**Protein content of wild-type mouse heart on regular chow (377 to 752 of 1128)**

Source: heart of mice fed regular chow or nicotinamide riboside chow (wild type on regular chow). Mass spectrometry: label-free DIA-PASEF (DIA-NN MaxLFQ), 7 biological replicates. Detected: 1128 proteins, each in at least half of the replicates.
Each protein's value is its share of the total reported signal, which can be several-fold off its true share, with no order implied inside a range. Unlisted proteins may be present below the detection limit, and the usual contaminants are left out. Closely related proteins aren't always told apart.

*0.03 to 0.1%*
  Clu
  Crat
  Eef1a1/Eef1a2
  Fabp5
  Fam136a
  Prelp
  St13
  Stom

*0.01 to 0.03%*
  Abhd11
  Ablim1
  Acad12
  Acad8
  Acot2/Acot1
  Acp1
  Acsl1
  Acyp1
  Adipoq
  Adsl
  Adss1
  Afg3l2
  Ahcy
  Ahnak
  AI182371
  Ak2
  Ak4
  Alad
  Aldh1a1
  Aldh2
  Ambp
  Anp32a
  Anxa3
  Apoc4
  Apod
  Apool
  Arpc5l
  Aspn
  Azgp1
  Bag3
  Banf1
  Bcat2
  Bgn
  Btf3l4
  C4b
  C8a
  C9
  Cald1
  Canx
  Capza2
  Capzb
  Casq1
  Cast
  Ccdc90b
  Cct2
  Cct5
  Cct8
  Cd47
  Cdc42
  Cdv3
  Cfb
  Cfd
  Cfh
  Chchd4
  Chchd7
  Chmp4b
  Ckb
  Clic5
  Clpp
  Clybl
  Cmpk1
  Coa3
  Coa6
  Col6a1
  Col6a3
  Cops8
  Coq5
  Coq7
  Cox7a2l
  Cox7c
  Cp
  Cpn2
  Cpq
  Crkl
  Cst3
  Cstb
  Ctsb
  Cuta
  Cygb
  Cyp2u1
  Dbt
  Dctn2
  Ddt
  Dhrs11
  Dhrs4
  Diablo
  Dnajb4
  Dpt
  Dynll1/Dynll2
  Edf1
  Eef1a2
  Eef1b
  Efhd2
  Egfr
  Ehd1
  Ehd2
  Ehd4
  Eif1/Eif1b
  Epb42
  Esd
  Etfdh
  Ewsr1
  F10
  F2
  Fam162a
  Fdx1
  Fdx2
  Fis1
  Fkbp3
  Fn1
  Ftl1
  Fundc2
  Fus
  Gclm
  Gcsh
  Gda
  Gdi2
  Glrx5
  Glud1
  Gns
  Gpc1
  Gpi
  Gpld1
  Gpx3
  Grb2
  Grpel1
  Gstk1
  Gyg1
  H1-0
  H2-Q10
  H2az1/H2az2
  Hdgf
  Hebp1
  Hibadh
  Hint2
  Hmgb2
  Hmox2
  Hnrnpa3
  Hnrnpab
  Hnrnpd
  Hnrnpk
  Hopx
  Hrg
  Hsd17b10
  Hsdl2
  Hsp90b1
  Hspb8
  Idh3g
  Ighg2b
  Ighg3
  Ighm
  Il1rap
  Immt
  Isca2
  Itih2
  Itih4
  Jpt1
  Klkb1
  Lamc1
  Lamp1
  Lamp2
  Lasp1
  Letm1
  Lpl
  Lypla1
  Macrod1
  Manf
  Mdp1
  Mecr
  Mif
  Mix23
  Mmab
  Mmut
  Mpp1
  Mrpl40
  Mrpl49
  Mrps22
  Mrps23
  Mthfd1
  Mtx2
  Mup2/Mup1/Mup17
  Mybpc3
  Myl11
  Myl12b
  Myom2
  Naca
  Nap1l4
  Naxd
  Ncl
  Ndufa11
  Ndufaf4
  Ndufb11
  Ndufb9
  Ndufc2
  Nedd8
  Nenf
  Nexn
  Ngp
  Nherf2
  Nit2
  Nme1
  Nnt
  Nol3
  Npm1
  Nucb1
  Nutf2
  Oat
  Ogdh
  Ogn
  Orm1
  Oxsr1
  P4hb
  Palmd
  Pcmt1
  Pcp4l1
  Pdap1
  Pdcd10
  Pdk1
  Pdk2
  Pdlim1
  Pf4
  Pfdn6
  Pgam1
  Pgls
  Plin3
  Pon1
  Ppa2
  Ppbp
  Ppp1r7
  Ppp2r1a
  Ppt1
  Psma1
  Psma3
  Psma4
  Psma5
  Psma6
  Psma7
  Psmb1
  Psmb2
  Psmb3
  Psmb4
  Psmb5
  Psmb6
  Psmc1
  Psmc3
  Psmc5
  Psmc6
  Psmd11
  Psmd3
  Psmd7
  Psmd9
  Psme1
  Ptges3
  Ptma
  Ptpa
  Pycard
  Pygm
  Qdpr
  Rab11b/Rab11a
  Rack1
  Ran
  Ranbp1
  Rbm3
  Rbm38/Rbm24
  Reep5
  Rpl11
  Rpl13
  Rpl18
  Rpl19
  Rpl22
  Rpl23a
  Rpl26
  Rpl27a
  Rpl30
  Rpl31
  Rpl5
  Rpl7a
  Rpl8
  Rpl9
  Rplp0
  Rps10
  Rps14
  Rps16
  Rps2
  Rps21
  Rps25
  Rps28
  Rps3a
  Rps9
  Rpsa
  Rsu1
  Rtn4
  Samm50
  Sarnp
  Sdr39u1
  Serpina1d
  Serpina6
  Serpind1
  Serping1
  Serpinh1
  Set
  Sgca
  Sh3bgr
  Sh3bgrl
  Sh3kbp1
  Skp1
  Slc25a5
  Smpx
  Snap23
  Snca
  Sncg
  Snrpd3
  Sod3
  Sorbs1
  Spta1
  Sri
  Srsf1
  Srsf3
  Stip1
  Sub1
  Suclg1
  Suclg2
  Tbca
  Thbs1
  Thy1
  Timm8a1
  Timm8b
  Timm9
  Tmed9
  Tmpo
  Tnni2
  Tpd52
  Tpd52l2
  Tpm4
  Trap1
  Tsn
  Tuba1c/Tuba1a
  Tuba4a/Tuba8/Tuba1c/…
  Tuba8
  Tubb5/Tubb3/Tubb4b/…
  Txndc17
  Ube2v1/Ube2v2
  Uchl3
  Ugp2
  Usp14
  Vapb
  Ywhab
  Ywhah
  Ywhaz

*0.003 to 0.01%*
  Aamdc
  Ahsp
  Anxa7
  Caprin1
  Cpn1
  Ezr
  H2-L
  Lsm4
  Nampt
  Nudc
  Prkcsh
  Prorsd1
  Psma2
  Psmd4
  Rpl15
  Snrpe
  Tgm2
  Tmem126a
  Tst